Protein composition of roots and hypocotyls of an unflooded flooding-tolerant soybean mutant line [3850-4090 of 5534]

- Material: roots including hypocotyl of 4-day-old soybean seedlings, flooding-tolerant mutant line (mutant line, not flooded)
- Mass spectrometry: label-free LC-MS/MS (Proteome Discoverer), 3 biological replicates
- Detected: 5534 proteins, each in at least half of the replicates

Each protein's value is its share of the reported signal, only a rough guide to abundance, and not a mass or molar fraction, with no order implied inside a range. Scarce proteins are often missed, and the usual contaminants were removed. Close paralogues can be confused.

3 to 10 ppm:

| gene or accession | protein |
| --- | --- |
| 4CL | 4-coumarate:CoA ligase |
| A0A5J6DJM5 | Tocopherol methyl transferase 3 |
| Ahas1 | Acetolactate synthase |
| Ahas4 | Acetolactate synthase |
| ALDH2C1 | Aldedh domain-containing protein |
| C6SVX0 | SHSP domain-containing protein |
| C6SX29 | ACT domain-containing protein |
| C6SYL5 | SHSP domain-containing protein |
| C6SZA8 | GLTP domain-containing protein |
| C6SZT7 | Uncharacterized protein |
| C6T1E1 | t-SNARE coiled-coil homology domain-containing protein |
| C6T1F3 | F1F0-ATPase inhibitor protein |
| C6T3D7 | G protein gamma domain-containing protein |
| C6T3E8 | RRM domain-containing protein |
| C6T447 | Ras-related protein Rab11A |
| C6T5E7 | Ras-related protein Rab11A |
| C6T5F7 | Aminoacyl-tRNA hydrolase |
| C6T8I2 | Aminotran_1_2 domain-containing protein |
| C6TAK2 | Probable cytosolic iron-sulfur protein assembly protein CIAO1 homolog |
| C6TAU5 | AIR synthase |
| C6TBW8 | 4-hydroxy-tetrahydrodipicolinate reductase |
| C6TBY2 | Uncharacterized protein |
| C6TCN3 | F-ATPase protein 6 |
| C6TDL2 | PSMD12/CSN4-like N-terminal domain-containing protein |
| C6THL0 | acidPPc domain-containing protein |
| C6THR5 | Peroxin-14 |
| C6TIT5 | PAP_fibrillin domain-containing protein |
| C6TIW2 | Oxidored_FMN domain-containing protein |
| C6TJ56 | Protein arginine N-methyltransferase PRMT10 |
| C6TK94 | Uncharacterized protein |
| C6TKA2 | IST1-like protein |
| C6TMZ4 | Fe2OG dioxygenase domain-containing protein |
| FAD8 | Chloroplast fatty acid desaturase 8 |
| FtsH9 | Filamentation temperature-sensitive H |
| G6PDH8 | Glucose-6-phosphate 1-dehydrogenase |
| GLYMA_02G016400 | Endoglucanase |
| GLYMA_02G124500 | HATPase_c domain-containing protein |
| GLYMA_03G004300 | FSH1 domain-containing protein |
| GLYMA_03G056500 | SelT-like protein |
| GLYMA_04G054400 | SHSP domain-containing protein |
| GLYMA_04G160100 | COBRA-like protein |
| GLYMA_04G167900 | Chlorophyll a-b binding protein, chloroplastic |
| GLYMA_04G256400 | MICOS complex subunit MIC10 |
| GLYMA_05G037400 | Peroxin-14 |
| GLYMA_05G147200 | REF/SRPP-like protein |
| GLYMA_05G214000 | 6-phosphogluconate dehydrogenase, decarboxylating |
| GLYMA_05G222000 | Galacturonokinase |
| GLYMA_05G243800 | WD_REPEATS_REGION domain-containing protein |
| GLYMA_07G088300 | Cell wall hydroxyproline-rich glycoprotein |
| GLYMA_07G211100 | Abhydrolase_3 domain-containing protein |
| GLYMA_08G042400 | AA_TRNA_LIGASE_II domain-containing protein |
| GLYMA_08G081900 | Methyltransferase type 11 domain-containing protein |
| GLYMA_08G217000 | Mitochondrial glycoprotein |
| GLYMA_09G022900 | Peroxidase |
| GLYMA_09G187600 | Nudix hydrolase domain-containing protein |
| GLYMA_10G014900 | CTP synthase |
| GLYMA_10G145400 | Golgi apparatus membrane protein TVP23 |
| GLYMA_10G292200 | Chalcone-flavonone isomerase family protein |
| GLYMA_11G208000 | Uncharacterized protein |
| GLYMA_12G038200 | Squalene synthase |
| GLYMA_14G038300 | Cysteine proteinase inhibitor |
| GLYMA_14G103800 | ER membrane protein complex subunit 4 |
| GLYMA_15G051500 | Fn3_like domain-containing protein |
| GLYMA_18G057900 | Epimerase domain-containing protein |
| GLYMA_18G149700 | Glyco_transf_28 domain-containing protein |
| GLYMA_18G184600 | Fe2OG dioxygenase domain-containing protein |
| GLYMA_19G012900 | HMA domain-containing protein |
| LOC100305709 | DUF952 domain-containing protein |
| LOC100306321 | OCRE domain-containing protein |
| LOC100306515 | L51_S25_CI-B8 domain-containing protein |
| LOC100499649 | Calcineurin-like phosphoesterase |
| LOC100499797 | Cysteine proteinase |
| LOC100499955 | Transcription factor Pur-alpha 1 |
| LOC100527357 | Usp domain-containing protein |
| LOC100775394 | Malic enzyme |
| LOC100775420 | Cysteine synthase |
| LOC100775852 | WD40 repeat-containing protein SMU1 |
| LOC100776222 | Uncharacterized protein |
| LOC100776652 | Calreticulin |
| LOC100776763 | Clathrin heavy chain |
| LOC100776794 | Uncharacterized protein |
| LOC100776843 | CDK5RAP3-like protein |
| LOC100776879 | C2 domain-containing protein |
| LOC100777733 | Peroxidase |
| LOC100778239 | Ribonuclease T(2) |
| LOC100778705 | Pentacotripeptide-repeat region of PRORP domain-containing protein |
| LOC100778981 | Pectate lyase superfamily protein domain-containing protein |
| LOC100779042 | Ubiquitin-like domain-containing protein |
| LOC100779074 | 4-(cytidine-5'-diphospho)-2-C-methyl-D-erythritol kinase |
| LOC100780358 | BAHD acyltransferase DCR |
| LOC100780467 | Exostosin domain-containing protein |
| LOC100780790 | AICAR transformylase |
| LOC100781227 | RRM domain-containing protein |
| LOC100781314 | Tr-type G domain-containing protein |
| LOC100781929 | Uncharacterized protein |
| LOC100782242 | Clp R domain-containing protein |
| LOC100782357 | WD_REPEATS_REGION domain-containing protein |
| LOC100782387 | Pentacotripeptide-repeat region of PRORP domain-containing protein |
| LOC100782902 | 60S ribosomal protein L3 |
| LOC100783161 | Uncharacterized protein |
| LOC100783162 | Cellulose synthase |
| LOC100783515 | Peptide N-acetyl-beta-D-glucosaminyl asparaginase amidase A N-terminal domain-containing protein |
| LOC100783760 | Protein RETICULATA-RELATED 1, chloroplastic |
| LOC100783802 | Ubiquinone biosynthesis O-methyltransferase, mitochondrial |
| LOC100784001 | Short-chain dehydrogenase TIC 32, chloroplastic |
| LOC100785008 | Uncharacterized protein |
| LOC100785543 | CPSF_A domain-containing protein |
| LOC100785622 | Tubulin alpha chain |
| LOC100785694 | RNA helicase |
| LOC100785851 | Protein kinase domain-containing protein |
| LOC100785965 | CCR4-NOT transcription complex subunit 3 |
| LOC100785970 | Poly(A)-specific ribonuclease |
| LOC100786385 | Phosphotransferase |
| LOC100786455 | Dihydrolipoamide acetyltransferase component of pyruvate dehydrogenase complex |
| LOC100786464 | Delta(3)-Delta(2)-enoyl-CoA isomerase |
| LOC100786733 | 40S ribosomal protein S12 |
| LOC100786893 | Uncharacterized protein |
| LOC100787184 | Tripeptidyl-peptidase II |
| LOC100787595 | Thioredoxin domain-containing protein |
| LOC100787896 | HP domain-containing protein |
| LOC100788250 | Thiaminase-2/PQQC domain-containing protein |
| LOC100788897 | Exocyst complex component Sec10 |
| LOC100789360 | Beta-glucosidase |
| LOC100789630 | Kunitz trypsin inhibitor |
| LOC100790207 | Xpo1 domain-containing protein |
| LOC100790467 | EGF_CA domain-containing protein |
| LOC100790986 | Gamma-soluble NSF attachment protein |
| LOC100791087 | YrdC-like domain-containing protein |
| LOC100791126 | AB hydrolase-1 domain-containing protein |
| LOC100791446 | NAC-A/B domain-containing protein |
| LOC100791803 | Alpha-L-arabinofuranosidase B arabinose-binding domain-containing protein |
| LOC100791893 | PCI domain-containing protein |
| LOC100791930 | Ribosomal RNA-processing protein 40 |
| LOC100792247 | Ribosomal_L18e/L15P domain-containing protein |
| LOC100792471 | Lipoyl-binding domain-containing protein |
| LOC100793645 | Lipase_GDSL domain-containing protein |
| LOC100794038 | t-SNARE coiled-coil homology domain-containing protein |
| LOC100794304 | SUMO-activating enzyme subunit |
| LOC100794314 | Uncharacterized protein |
| LOC100794462 | USP domain-containing protein |
| LOC100794600 | Alpha-dioxygenase 1 |
| LOC100794663 | Pyr_redox_2 domain-containing protein |
| LOC100795264 | Hexosyltransferase |
| LOC100795277 | Serine/threonine protein phosphatase 2A regulatory subunit |
| LOC100795286 | Phosphoserine aminotransferase |
| LOC100795320 | Thiamine pyrophosphokinase |
| LOC100795959 | PfkB domain-containing protein |
| LOC100796207 | LRRNT_2 domain-containing protein |
| LOC100796877 | FAD-binding FR-type domain-containing protein |
| LOC100797043 | Phospholipase A(1) LCAT3 |
| LOC100797124 | ABC transporter B family member 19 |
| LOC100797476 | K Homology domain-containing protein |
| LOC100798626 | CTP_transf_like domain-containing protein |
| LOC100798884 | Uncharacterized protein |
| LOC100799053 | PPR_long domain-containing protein |
| LOC100799182 | TRAF-type domain-containing protein |
| LOC100799250 | DLH domain-containing protein |
| LOC100799924 | Nardilysin-like |
| LOC100800085 | Exostosin domain-containing protein |
| LOC100800411 | Uncharacterized protein |
| LOC100800451 | Lipoxygenase |
| LOC100800560 | Gnk2-homologous domain-containing protein |
| LOC100800640 | NADPH--cytochrome P450 reductase |
| LOC100800901 | IST1-like protein |
| LOC100800965 | CBM20 domain-containing protein |
| LOC100801303 | Glycosyltransferase |
| LOC100801556 | POTRA domain-containing protein |
| LOC100801580 | Uncharacterized protein |
| LOC100801607 | 1,3-beta-glucan synthase |
| LOC100801622 | Phosphatidylinositol-3,4,5-trisphosphate 3-phosphatase |
| LOC100801729 | starch synthase |
| LOC100801925 | Sacchrp_dh_NADP domain-containing protein |
| LOC100802075 | NTF2 domain-containing protein |
| LOC100802258 | Tryptophan synthase |
| LOC100803099 | La protein 1 |
| LOC100803157 | PX domain-containing protein |
| LOC100803581 | Oxidored_FMN domain-containing protein |
| LOC100804019 | Armadillo-like repeats domain-containing protein |
| LOC100804885 | Cleft lip and palate transmembrane protein |
| LOC100805476 | Methyltransferase type 11 domain-containing protein |
| LOC100806136 | Cleavage and polyadenylation specificity factor subunit 3-I |
| LOC100806545 | Malic enzyme |
| LOC100806599 | Vta1/callose synthase N-terminal domain-containing protein |
| LOC100806812 | [Acyl-carrier-protein] S-malonyltransferase |
| LOC100806953 | Ribosomal RNA-processing protein 42 |
| LOC100806987 | NAB domain-containing protein |
| LOC100807069 | Serine/threonine-protein phosphatase |
| LOC100807657 | HABP4_PAI-RBP1 domain-containing protein |
| LOC100807894 | PP2A regulatory subunit TAP46 |
| LOC100807922 | ThiF domain-containing protein |
| LOC100808045 | Uncharacterized protein |
| LOC100808144 | Uncharacterized protein |
| LOC100808181 | SPX domain-containing protein |
| LOC100808218 | Uncharacterized protein |
| LOC100808514 | Isopentenyl-diphosphate delta-isomerase |
| LOC100809241 | Aminomethyltransferase |
| LOC100810742 | Uncharacterized protein |
| LOC100811054 | Folylpolyglutamate synthase |
| LOC100811136 | Protein TIC 22-like, chloroplastic |
| LOC100811435 | Hydrolase_4 domain-containing protein |
| LOC100811513 | Pyruvate dehydrogenase E1 component subunit beta |
| LOC100812667 | Sep15_SelM domain-containing protein |
| LOC100812785 | Guanine nucleotide exchange factor SPIKE 1 |
| LOC100813040 | TPR_REGION domain-containing protein |
| LOC100813062 | Trafficking protein particle complex subunit 8 |
| LOC100813162 | Glutamyl-tRNA(Gln) amidotransferase subunit B, chloroplastic/mitochondrial |
| LOC100813164 | AAA domain-containing protein |
| LOC100813837 | PMR5N domain-containing protein |
| LOC100813881 | Ubiquitin receptor RAD23 |
| LOC100813959 | GPI transamidase component PIG-T |
| LOC100814313 | Potassium transporter |
| LOC100814321 | TatD related DNase |
| LOC100815606 | PSP domain-containing protein |
| LOC100815980 | AAA domain-containing protein |
| LOC100816177 | Glycosyltransferase N-terminal domain-containing protein |
| LOC100816228 | Phosphoglucomutase (alpha-D-glucose-1,6-bisphosphate-dependent) |
| LOC100816245 | SAP domain-containing protein |
| LOC100816441 | RING-type domain-containing protein |
| LOC100816500 | MI domain-containing protein |
| LOC100816887 | ER membrane protein complex subunit 3 |
| LOC100816933 | Mur_ligase_M domain-containing protein |
| LOC100816982 | Polyribonucleotide nucleotidyltransferase |
| LOC100817199 | COP1-interacting protein 7 |
| LOC100817795 | Protein kinase domain-containing protein |
| LOC100817799 | Cytochrome c domain-containing protein |
| LOC100817823 | Aldo_ket_red domain-containing protein |
| LOC100818460 | Lipase_GDSL domain-containing protein |
| LOC100818758 | DUF4057 domain-containing protein |
| LOC100819210 | Protein kinase domain-containing protein |
| LOC100819368 | Transmembrane 9 superfamily member |
| LOC100819526 | PCI domain-containing protein |
| LOC100819651 | Probable Ufm1-specific protease |
| LOC100819690 | Uncharacterized protein |
| LOC100820194 | Uncharacterized protein |
| LOC100820475 | Uncharacterized protein |
| LOC102662136 | Dentin sialophosphoprotein-like |
| odc2 | Ornithine decarboxylase |
| Q39828 | Dynamin-related protein 5A |
| RAR1-1 | RAR1 protein |
| rps1 | S1 ribosomal protein |
| SEO-F1 | Sieve element occlusion by forisomes 1 |